**Protein abundance in untreated human NCH82 glioma cells (1 to 216 of 2592)**

Whole-cell protein extracts were prepared from cultured, untreated NCH82 cells, a human glioma line. These cells served as the untreated control in a study of forskolin, which activates adenylyl cyclase and so raises cAMP and switches on protein kinase A. In glioma cells this treatment is used to push them towards differentiation and an epithelial-mesenchymal transition-like state.

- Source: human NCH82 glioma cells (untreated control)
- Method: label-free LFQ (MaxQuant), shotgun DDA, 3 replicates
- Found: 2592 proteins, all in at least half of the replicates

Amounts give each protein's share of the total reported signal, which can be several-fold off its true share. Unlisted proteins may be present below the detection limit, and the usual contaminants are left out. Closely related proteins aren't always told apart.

{"rank": 1, "gene": "VIM", "description": "Vimentin", "abundance (ppm)": 38000}
{"rank": 2, "gene": "ACTG1", "description": "Actin, cytoplasmic 2", "abundance (ppm)": 34000}
{"rank": 3, "gene": "FLNA", "description": "Filamin-A", "abundance (ppm)": 32000}
{"rank": 4, "gene": "TUBA1B", "description": "Tubulin alpha-1B chain", "abundance (ppm)": 21000}
{"rank": 5, "gene": "PKM", "description": "Pyruvate kinase PKM", "abundance (ppm)": 20000}
{"rank": 6, "gene": "GAPDH", "description": "Glyceraldehyde-3-phosphate dehydrogenase", "abundance (ppm)": 18000}
{"rank": 7, "gene": "ENO1", "description": "Alpha-enolase", "abundance (ppm)": 18000}
{"rank": 8, "gene": "TUBB2B", "description": "Tubulin beta-2B chain", "abundance (ppm)": 13000}
{"rank": 9, "gene": "EEF2", "description": "Elongation factor 2", "abundance (ppm)": 12000}
{"rank": 10, "gene": "SERPINH1", "description": "Serpin H1", "abundance (ppm)": 12000}
{"rank": 11, "gene": "PPIA", "description": "Peptidyl-prolyl cis-trans isomerase A", "abundance (ppm)": 12000}
{"rank": 12, "gene": "HSPA8", "description": "Heat shock cognate 71 kDa protein", "abundance (ppm)": 11000}
{"rank": 13, "gene": "EEF1A1/EEF1A1P5", "description": "Elongation factor 1-alpha 1", "abundance (ppm)": 11000}
{"rank": 14, "gene": "AHNAK", "description": "Neuroblast differentiation-associated protein AHNAK", "abundance (ppm)": 10000}
{"rank": 15, "gene": "LGALS1", "description": "Galectin-1", "abundance (ppm)": 9300}
{"rank": 16, "gene": "ACTN4", "description": "Alpha-actinin-4", "abundance (ppm)": 9000}
{"rank": 17, "gene": "PGK1", "description": "Phosphoglycerate kinase 1", "abundance (ppm)": 7200}
{"rank": 18, "gene": "HSPA5", "description": "Endoplasmic reticulum chaperone BiP", "abundance (ppm)": 7000}
{"rank": 19, "gene": "PRDX1", "description": "Peroxiredoxin-1", "abundance (ppm)": 6500}
{"rank": 20, "gene": "VCP", "description": "Transitional endoplasmic reticulum ATPase", "abundance (ppm)": 6200}
{"rank": 21, "gene": "ALDOA", "description": "Fructose-bisphosphate aldolase A", "abundance (ppm)": 6000}
{"rank": 22, "gene": "TPI1", "description": "Triosephosphate isomerase", "abundance (ppm)": 5700}
{"rank": 23, "gene": "PPIB", "description": "Peptidyl-prolyl cis-trans isomerase B", "abundance (ppm)": 5400}
{"rank": 24, "gene": "TUBB4B", "description": "Tubulin beta-4B chain", "abundance (ppm)": 5300}
{"rank": 25, "gene": "FLNB", "description": "Filamin-B", "abundance (ppm)": 5300}
{"rank": 26, "gene": "P4HB", "description": "Protein disulfide-isomerase", "abundance (ppm)": 5100}
{"rank": 27, "gene": "COL6A3", "description": "Collagen alpha-3(VI) chain", "abundance (ppm)": 4800}
{"rank": 28, "gene": "CLTC", "description": "Clathrin heavy chain 1", "abundance (ppm)": 4600}
{"rank": 29, "gene": "ANXA2/ANXA2P2", "description": "Annexin A2", "abundance (ppm)": 4500}
{"rank": 30, "gene": "HSPD1", "description": "60 kDa heat shock protein, mitochondrial", "abundance (ppm)": 4500}
{"rank": 31, "gene": "PRKDC", "description": "DNA-dependent protein kinase catalytic subunit", "abundance (ppm)": 4400}
{"rank": 32, "gene": "GANAB", "description": "Neutral alpha-glucosidase AB", "abundance (ppm)": 4300}
{"rank": 33, "gene": "PFN1", "description": "Profilin-1", "abundance (ppm)": 4100}
{"rank": 34, "gene": "ATP5F1B", "description": "ATP synthase F(1) complex subunit beta, mitochondrial", "abundance (ppm)": 4100}
{"rank": 35, "gene": "HNRNPA2B1", "description": "Heterogeneous nuclear ribonucleoproteins A2/B1", "abundance (ppm)": 3900}
{"rank": 36, "gene": "PDIA3", "description": "Protein disulfide-isomerase A3", "abundance (ppm)": 3800}
{"rank": 37, "gene": "RPL4", "description": "Large ribosomal subunit protein uL4", "abundance (ppm)": 3700}
{"rank": 38, "gene": "EEF1G", "description": "Elongation factor 1-gamma", "abundance (ppm)": 3600}
{"rank": 39, "gene": "LMNA", "description": "Prelamin-A/C", "abundance (ppm)": 3600}
{"rank": 40, "gene": "HSPB1", "description": "Heat shock protein beta-1", "abundance (ppm)": 3500}
{"rank": 41, "gene": "TLN1", "description": "Talin-1", "abundance (ppm)": 3500}
{"rank": 42, "gene": "EIF5A/EIF5AL1", "description": "Eukaryotic translation initiation factor 5A-1", "abundance (ppm)": 3400}
{"rank": 43, "gene": "DPYSL3", "description": "Dihydropyrimidinase-related protein 3", "abundance (ppm)": 3300}
{"rank": 44, "gene": "COL1A2", "description": "Collagen alpha-2(I) chain", "abundance (ppm)": 3300}
{"rank": 45, "gene": "H4C1", "description": "Histone H4", "abundance (ppm)": 3300}
{"rank": 46, "gene": "HSP90AA1", "description": "Heat shock protein HSP 90-alpha", "abundance (ppm)": 3300}
{"rank": 47, "gene": "DYNC1H1", "description": "Cytoplasmic dynein 1 heavy chain 1", "abundance (ppm)": 3200}
{"rank": 48, "gene": "EIF4A1", "description": "Eukaryotic initiation factor 4A-I", "abundance (ppm)": 3200}
{"rank": 49, "gene": "TUBB", "description": "Tubulin beta chain", "abundance (ppm)": 3100}
{"rank": 50, "gene": "PLEC", "description": "Plectin", "abundance (ppm)": 3100}
{"rank": 51, "gene": "LDHA", "description": "L-lactate dehydrogenase A chain", "abundance (ppm)": 3100}
{"rank": 52, "gene": "MDH2", "description": "Malate dehydrogenase, mitochondrial", "abundance (ppm)": 3100}
{"rank": 53, "gene": "CAP1", "description": "Adenylyl cyclase-associated protein 1", "abundance (ppm)": 3100}
{"rank": 54, "gene": "H2BC26/H2BC21/H2BC3/…", "description": "Histone H2B type 3-B", "abundance (ppm)": 3000}
{"rank": 55, "gene": "PABPC1", "description": "Polyadenylate-binding protein 1", "abundance (ppm)": 3000}
{"rank": 56, "gene": "HNRNPA1/HNRNPA1L2", "description": "Heterogeneous nuclear ribonucleoprotein A1", "abundance (ppm)": 2900}
{"rank": 57, "gene": "RPS3A", "description": "Small ribosomal subunit protein eS1", "abundance (ppm)": 2900}
{"rank": 58, "gene": "XRCC6", "description": "X-ray repair cross-complementing protein 6", "abundance (ppm)": 2900}
{"rank": 59, "gene": "CFL1", "description": "Cofilin-1", "abundance (ppm)": 2900}
{"rank": 60, "gene": "UBA1", "description": "Ubiquitin-like modifier-activating enzyme 1", "abundance (ppm)": 2800}
{"rank": 61, "gene": "RACK1", "description": "Small ribosomal subunit protein RACK1", "abundance (ppm)": 2800}
{"rank": 62, "gene": "HSPA9", "description": "Stress-70 protein, mitochondrial", "abundance (ppm)": 2800}
{"rank": 63, "gene": "CCT3", "description": "T-complex protein 1 subunit gamma", "abundance (ppm)": 2800}
{"rank": 64, "gene": "CALU", "description": "Calumenin", "abundance (ppm)": 2800}
{"rank": 65, "gene": "SYNCRIP", "description": "Heterogeneous nuclear ribonucleoprotein Q", "abundance (ppm)": 2700}
{"rank": 66, "gene": "LDHB", "description": "L-lactate dehydrogenase B chain", "abundance (ppm)": 2700}
{"rank": 67, "gene": "HSPA1B/HSPA1A", "description": "Heat shock 70 kDa protein 1B", "abundance (ppm)": 2600}
{"rank": 68, "gene": "SND1", "description": "Staphylococcal nuclease domain-containing protein 1", "abundance (ppm)": 2600}
{"rank": 69, "gene": "RPS8", "description": "Small ribosomal subunit protein eS8", "abundance (ppm)": 2600}
{"rank": 70, "gene": "TKT", "description": "Transketolase", "abundance (ppm)": 2600}
{"rank": 71, "gene": "VDAC1", "description": "Non-selective voltage-gated ion channel VDAC1", "abundance (ppm)": 2600}
{"rank": 72, "gene": "COL1A1", "description": "Collagen alpha-1(I) chain", "abundance (ppm)": 2600}
{"rank": 73, "gene": "ACTN1", "description": "Alpha-actinin-1", "abundance (ppm)": 2600}
{"rank": 74, "gene": "HNRNPK", "description": "Heterogeneous nuclear ribonucleoprotein K", "abundance (ppm)": 2500}
{"rank": 75, "gene": "HSP90AB1", "description": "Heat shock protein HSP 90-beta", "abundance (ppm)": 2400}
{"rank": 76, "gene": "ACLY", "description": "ATP-citrate synthase", "abundance (ppm)": 2400}
{"rank": 77, "gene": "FASN", "description": "Fatty acid synthase", "abundance (ppm)": 2400}
{"rank": 78, "gene": "FLNC", "description": "Filamin-C", "abundance (ppm)": 2400}
{"rank": 79, "gene": "IQGAP1", "description": "Ras GTPase-activating-like protein IQGAP1", "abundance (ppm)": 2300}
{"rank": 80, "gene": "DDX5", "description": "Probable ATP-dependent RNA helicase DDX5", "abundance (ppm)": 2300}
{"rank": 81, "gene": "ATP5F1A", "description": "ATP synthase F(1) complex subunit alpha, mitochondrial", "abundance (ppm)": 2200}
{"rank": 82, "gene": "YARS1", "description": "Tyrosine--tRNA ligase, cytoplasmic", "abundance (ppm)": 2200}
{"rank": 83, "gene": "HSP90B1", "description": "Endoplasmin", "abundance (ppm)": 2100}
{"rank": 84, "gene": "PDIA4", "description": "Protein disulfide-isomerase A4", "abundance (ppm)": 2100}
{"rank": 85, "gene": "RPS4X", "description": "Small ribosomal subunit protein eS4, X isoform", "abundance (ppm)": 2100}
{"rank": 86, "gene": "NME2/NME1", "description": "Nucleoside diphosphate kinase B", "abundance (ppm)": 2100}
{"rank": 87, "gene": "TXN", "description": "Thioredoxin", "abundance (ppm)": 2100}
{"rank": 88, "gene": "MYL12A/MYL12B", "description": "Myosin regulatory light chain 12A", "abundance (ppm)": 2000}
{"rank": 89, "gene": "EEF1D", "description": "Elongation factor 1-delta", "abundance (ppm)": 2000}
{"rank": 90, "gene": "VCL", "description": "Vinculin", "abundance (ppm)": 2000}
{"rank": 91, "gene": "HYOU1", "description": "Hypoxia up-regulated protein 1", "abundance (ppm)": 2000}
{"rank": 92, "gene": "PHGDH", "description": "D-3-phosphoglycerate dehydrogenase", "abundance (ppm)": 2000}
{"rank": 93, "gene": "COL6A1", "description": "Collagen alpha-1(VI) chain", "abundance (ppm)": 1900}
{"rank": 94, "gene": "HNRNPD", "description": "Heterogeneous nuclear ribonucleoprotein D0", "abundance (ppm)": 1900}
{"rank": 95, "gene": "HNRNPM", "description": "Heterogeneous nuclear ribonucleoprotein M", "abundance (ppm)": 1900}
{"rank": 96, "gene": "PSAT1", "description": "Phosphoserine aminotransferase", "abundance (ppm)": 1900}
{"rank": 97, "gene": "NPM1", "description": "Nucleophosmin", "abundance (ppm)": 1900}
{"rank": 98, "gene": "CCT8", "description": "T-complex protein 1 subunit theta", "abundance (ppm)": 1800}
{"rank": 99, "gene": "GARS1", "description": "Glycine--tRNA ligase", "abundance (ppm)": 1800}
{"rank": 100, "gene": "RPS2", "description": "Small ribosomal subunit protein uS5", "abundance (ppm)": 1800}
{"rank": 101, "gene": "HSPA4", "description": "Heat shock 70 kDa protein 4", "abundance (ppm)": 1800}
{"rank": 102, "gene": "MYL6", "description": "Myosin light polypeptide 6", "abundance (ppm)": 1800}
{"rank": 103, "gene": "TXNDC5", "description": "Thioredoxin domain-containing protein 5", "abundance (ppm)": 1800}
{"rank": 104, "gene": "CCT4", "description": "T-complex protein 1 subunit delta", "abundance (ppm)": 1800}
{"rank": 105, "gene": "HNRNPH1", "description": "Heterogeneous nuclear ribonucleoprotein H", "abundance (ppm)": 1700}
{"rank": 106, "gene": "MYH9", "description": "Myosin-9", "abundance (ppm)": 1700}
{"rank": 107, "gene": "RAN", "description": "GTP-binding nuclear protein Ran", "abundance (ppm)": 1700}
{"rank": 108, "gene": "PCBP2", "description": "Poly(rC)-binding protein 2", "abundance (ppm)": 1700}
{"rank": 109, "gene": "IMPDH2", "description": "Inosine-5'-monophosphate dehydrogenase 2", "abundance (ppm)": 1700}
{"rank": 110, "gene": "RPS3", "description": "Small ribosomal subunit protein uS3", "abundance (ppm)": 1600}
{"rank": 111, "gene": "CAPZA1", "description": "F-actin-capping protein subunit alpha-1", "abundance (ppm)": 1600}
{"rank": 112, "gene": "SLC25A6", "description": "ADP/ATP translocase 3", "abundance (ppm)": 1600}
{"rank": 113, "gene": "MAP4", "description": "Microtubule-associated protein 4", "abundance (ppm)": 1600}
{"rank": 114, "gene": "LCP1", "description": "Plastin-2", "abundance (ppm)": 1600}
{"rank": 115, "gene": "FN1", "description": "Fibronectin", "abundance (ppm)": 1600}
{"rank": 116, "gene": "RPN1", "description": "Dolichyl-diphosphooligosaccharide--protein glycosyltransferase subunit 1", "abundance (ppm)": 1600}
{"rank": 117, "gene": "CCT7", "description": "T-complex protein 1 subunit eta", "abundance (ppm)": 1600}
{"rank": 118, "gene": "RPS16", "description": "Small ribosomal subunit protein uS9", "abundance (ppm)": 1600}
{"rank": 119, "gene": "LARS1", "description": "Leucine--tRNA ligase, cytoplasmic", "abundance (ppm)": 1600}
{"rank": 120, "gene": "ANXA6", "description": "Annexin A6", "abundance (ppm)": 1600}
{"rank": 121, "gene": "XRCC5", "description": "X-ray repair cross-complementing protein 5", "abundance (ppm)": 1500}
{"rank": 122, "gene": "RPL12", "description": "Large ribosomal subunit protein uL11", "abundance (ppm)": 1500}
{"rank": 123, "gene": "CKAP4", "description": "Cytoskeleton-associated protein 4", "abundance (ppm)": 1500}
{"rank": 124, "gene": "PPP1CA", "description": "Serine/threonine-protein phosphatase PP1-alpha catalytic subunit", "abundance (ppm)": 1500}
{"rank": 125, "gene": "PDIA6", "description": "Protein disulfide-isomerase A6", "abundance (ppm)": 1500}
{"rank": 126, "gene": "RARS1", "description": "Arginine--tRNA ligase, cytoplasmic", "abundance (ppm)": 1500}
{"rank": 127, "gene": "GDI2", "description": "Rab GDP dissociation inhibitor beta", "abundance (ppm)": 1500}
{"rank": 128, "gene": "RPL5", "description": "Large ribosomal subunit protein uL18", "abundance (ppm)": 1500}
{"rank": 129, "gene": "TRIM28", "description": "Transcription intermediary factor 1-beta", "abundance (ppm)": 1400}
{"rank": 130, "gene": "RPL7A", "description": "Large ribosomal subunit protein eL8", "abundance (ppm)": 1400}
{"rank": 131, "gene": "COPA", "description": "Coatomer subunit alpha", "abundance (ppm)": 1400}
{"rank": 132, "gene": "TARS1", "description": "Threonine--tRNA ligase 1, cytoplasmic", "abundance (ppm)": 1400}
{"rank": 133, "gene": "DPYSL2", "description": "Dihydropyrimidinase-related protein 2", "abundance (ppm)": 1400}
{"rank": 134, "gene": "RPS9", "description": "Small ribosomal subunit protein uS4", "abundance (ppm)": 1400}
{"rank": 135, "gene": "G6PD", "description": "Glucose-6-phosphate 1-dehydrogenase", "abundance (ppm)": 1400}
{"rank": 136, "gene": "ANXA5", "description": "Annexin A5", "abundance (ppm)": 1400}
{"rank": 137, "gene": "GPI", "description": "Glucose-6-phosphate isomerase", "abundance (ppm)": 1400}
{"rank": 138, "gene": "FKBP10", "description": "Peptidyl-prolyl cis-trans isomerase FKBP10", "abundance (ppm)": 1400}
{"rank": 139, "gene": "CAPZB", "description": "F-actin-capping protein subunit beta", "abundance (ppm)": 1300}
{"rank": 140, "gene": "P4HA2", "description": "Prolyl 4-hydroxylase subunit alpha-2", "abundance (ppm)": 1300}
{"rank": 141, "gene": "WDR1", "description": "WD repeat-containing protein 1", "abundance (ppm)": 1300}
{"rank": 142, "gene": "RPL3", "description": "Large ribosomal subunit protein uL3", "abundance (ppm)": 1300}
{"rank": 143, "gene": "PLOD1", "description": "Procollagen-lysine,2-oxoglutarate 5-dioxygenase 1", "abundance (ppm)": 1300}
{"rank": 144, "gene": "HNRNPL", "description": "Heterogeneous nuclear ribonucleoprotein L", "abundance (ppm)": 1300}
{"rank": 145, "gene": "ILF3", "description": "Interleukin enhancer-binding factor 3", "abundance (ppm)": 1300}
{"rank": 146, "gene": "STIP1", "description": "Stress-induced-phosphoprotein 1", "abundance (ppm)": 1300}
{"rank": 147, "gene": "QARS1", "description": "Glutamine--tRNA ligase", "abundance (ppm)": 1300}
{"rank": 148, "gene": "NARS1", "description": "Asparagine--tRNA ligase, cytoplasmic", "abundance (ppm)": 1300}
{"rank": 149, "gene": "MTHFD1", "description": "C-1-tetrahydrofolate synthase, cytoplasmic", "abundance (ppm)": 1300}
{"rank": 150, "gene": "RPS12", "description": "Small ribosomal subunit protein eS12", "abundance (ppm)": 1200}
{"rank": 151, "gene": "WARS1", "description": "Tryptophan--tRNA ligase, cytoplasmic", "abundance (ppm)": 1200}
{"rank": 152, "gene": "IARS1", "description": "Isoleucine--tRNA ligase, cytoplasmic", "abundance (ppm)": 1200}
{"rank": 153, "gene": "RPL18", "description": "Large ribosomal subunit protein eL18", "abundance (ppm)": 1200}
{"rank": 154, "gene": "ATIC", "description": "Bifunctional purine biosynthesis protein ATIC", "abundance (ppm)": 1200}
{"rank": 155, "gene": "HSPE1", "description": "10 kDa heat shock protein, mitochondrial", "abundance (ppm)": 1200}
{"rank": 156, "gene": "ANPEP", "description": "Aminopeptidase N", "abundance (ppm)": 1200}
{"rank": 157, "gene": "COPB1", "description": "Coatomer subunit beta", "abundance (ppm)": 1200}
{"rank": 158, "gene": "P3H1", "description": "Prolyl 3-hydroxylase 1", "abundance (ppm)": 1200}
{"rank": 159, "gene": "DDOST", "description": "Dolichyl-diphosphooligosaccharide--protein glycosyltransferase 48 kDa subunit", "abundance (ppm)": 1200}
{"rank": 160, "gene": "RPS11", "description": "Small ribosomal subunit protein uS17", "abundance (ppm)": 1200}
{"rank": 161, "gene": "EPRS1", "description": "Bifunctional glutamate/proline--tRNA ligase", "abundance (ppm)": 1200}
{"rank": 162, "gene": "PLS3", "description": "Plastin-3", "abundance (ppm)": 1200}
{"rank": 163, "gene": "FSCN1", "description": "Fascin", "abundance (ppm)": 1200}
{"rank": 164, "gene": "HNRNPA3", "description": "Heterogeneous nuclear ribonucleoprotein A3", "abundance (ppm)": 1200}
{"rank": 165, "gene": "SPARC", "description": "SPARC", "abundance (ppm)": 1200}
{"rank": 166, "gene": "PTBP1", "description": "Polypyrimidine tract-binding protein 1", "abundance (ppm)": 1200}
{"rank": 167, "gene": "RPL22", "description": "Large ribosomal subunit protein eL22", "abundance (ppm)": 1100}
{"rank": 168, "gene": "TAGLN2", "description": "Transgelin-2", "abundance (ppm)": 1100}
{"rank": 169, "gene": "ATP1A1", "description": "Sodium/potassium-transporting ATPase subunit alpha-1", "abundance (ppm)": 1100}
{"rank": 170, "gene": "CCT2", "description": "T-complex protein 1 subunit beta", "abundance (ppm)": 1100}
{"rank": 171, "gene": "CCT5", "description": "T-complex protein 1 subunit epsilon", "abundance (ppm)": 1100}
{"rank": 172, "gene": "ACTR3", "description": "Actin-related protein 3", "abundance (ppm)": 1100}
{"rank": 173, "gene": "DDX3X", "description": "ATP-dependent RNA helicase DDX3X", "abundance (ppm)": 1100}
{"rank": 174, "gene": "TCP1", "description": "T-complex protein 1 subunit alpha", "abundance (ppm)": 1100}
{"rank": 175, "gene": "GLS", "description": "Glutaminase kidney isoform, mitochondrial", "abundance (ppm)": 1100}
{"rank": 176, "gene": "EHD2", "description": "EH domain-containing protein 2", "abundance (ppm)": 1100}
{"rank": 177, "gene": "KHSRP", "description": "Far upstream element-binding protein 2", "abundance (ppm)": 1100}
{"rank": 178, "gene": "CTSD", "description": "Cathepsin D", "abundance (ppm)": 1100}
{"rank": 179, "gene": "RPL27", "description": "Large ribosomal subunit protein eL27", "abundance (ppm)": 1100}
{"rank": 180, "gene": "CRTAP", "description": "Cartilage-associated protein", "abundance (ppm)": 1100}
{"rank": 181, "gene": "HSPH1", "description": "Heat shock protein 105 kDa", "abundance (ppm)": 1000}
{"rank": 182, "gene": "DHX9", "description": "ATP-dependent RNA helicase A", "abundance (ppm)": 1000}
{"rank": 183, "gene": "RPL14", "description": "Large ribosomal subunit protein eL14", "abundance (ppm)": 1000}
{"rank": 184, "gene": "PCBP1", "description": "Poly(rC)-binding protein 1", "abundance (ppm)": 1000}
{"rank": 185, "gene": "TUFM", "description": "Elongation factor Tu, mitochondrial", "abundance (ppm)": 1000}
{"rank": 186, "gene": "AARS1", "description": "Alanine--tRNA ligase, cytoplasmic", "abundance (ppm)": 1000}
{"rank": 187, "gene": "PLOD3", "description": "Multifunctional procollagen lysine hydroxylase and glycosyltransferase LH3", "abundance (ppm)": 1000}
{"rank": 188, "gene": "PDCD6IP", "description": "Programmed cell death 6-interacting protein", "abundance (ppm)": 1000}
{"rank": 189, "gene": "SHMT2", "description": "Serine hydroxymethyltransferase, mitochondrial", "abundance (ppm)": 1000}
{"rank": 190, "gene": "PALLD", "description": "Palladin", "abundance (ppm)": 1000}
{"rank": 191, "gene": "KPNB1", "description": "Importin subunit beta-1", "abundance (ppm)": 1000}
{"rank": 192, "gene": "RPS27A/UBA52/UBB/…", "description": "Ubiquitin-ribosomal protein eS31 fusion protein", "abundance (ppm)": 1000}
{"rank": 193, "gene": "TFRC", "description": "Transferrin receptor protein 1", "abundance (ppm)": 1000}
{"rank": 194, "gene": "MVP", "description": "Major vault protein", "abundance (ppm)": 1000}
{"rank": 195, "gene": "SEC31A", "description": "Protein transport protein Sec31A", "abundance (ppm)": 1000}
{"rank": 196, "gene": "KARS1", "description": "Lysine--tRNA ligase", "abundance (ppm)": 990}
{"rank": 197, "gene": "MYOF", "description": "Myoferlin", "abundance (ppm)": 990}
{"rank": 198, "gene": "PDLIM7", "description": "PDZ and LIM domain protein 7", "abundance (ppm)": 990}
{"rank": 199, "gene": "H2AC14/H2AC12/H2AJ/…", "description": "Histone H2A type 1-J", "abundance (ppm)": 990}
{"rank": 200, "gene": "ILF2", "description": "Interleukin enhancer-binding factor 2", "abundance (ppm)": 980}
{"rank": 201, "gene": "PSMA6", "description": "Proteasome subunit alpha type-6", "abundance (ppm)": 980}
{"rank": 202, "gene": "HDLBP", "description": "Vigilin", "abundance (ppm)": 970}
{"rank": 203, "gene": "PLIN3", "description": "Perilipin-3", "abundance (ppm)": 960}
{"rank": 204, "gene": "RPS7", "description": "Small ribosomal subunit protein eS7", "abundance (ppm)": 960}
{"rank": 205, "gene": "COPG1", "description": "Coatomer subunit gamma-1", "abundance (ppm)": 950}
{"rank": 206, "gene": "ALDH1B1", "description": "Aldehyde dehydrogenase X, mitochondrial", "abundance (ppm)": 950}
{"rank": 207, "gene": "CNN3", "description": "Calponin-3", "abundance (ppm)": 940}
{"rank": 208, "gene": "SARS1", "description": "Serine--tRNA ligase, cytoplasmic", "abundance (ppm)": 940}
{"rank": 209, "gene": "PSMA7", "description": "Proteasome subunit alpha type-7", "abundance (ppm)": 930}
{"rank": 210, "gene": "PRDX4", "description": "Peroxiredoxin-4", "abundance (ppm)": 920}
{"rank": 211, "gene": "PAICS", "description": "Bifunctional phosphoribosylaminoimidazole carboxylase/phosphoribosylaminoimidazole succinocarboxamide synthetase", "abundance (ppm)": 920}
{"rank": 212, "gene": "HNRNPU", "description": "Heterogeneous nuclear ribonucleoprotein U", "abundance (ppm)": 920}
{"rank": 213, "gene": "RPL23", "description": "Large ribosomal subunit protein uL14", "abundance (ppm)": 920}
{"rank": 214, "gene": "PSMD2", "description": "26S proteasome non-ATPase regulatory subunit 2", "abundance (ppm)": 900}
{"rank": 215, "gene": "RPL6", "description": "Large ribosomal subunit protein eL6", "abundance (ppm)": 900}
{"rank": 216, "gene": "PTGES3", "description": "Prostaglandin E synthase 3", "abundance (ppm)": 900}

Vimentin is the most abundant protein, followed by cytoplasmic actin, filamin-A, tubulins and glycolytic enzymes such as pyruvate kinase, GAPDH and enolase. Extracellular matrix proteins also rank high, including collagen VI and collagen I chains and the collagen chaperone serpin H1, which fits the mesenchymal-like character of many glioma cell lines.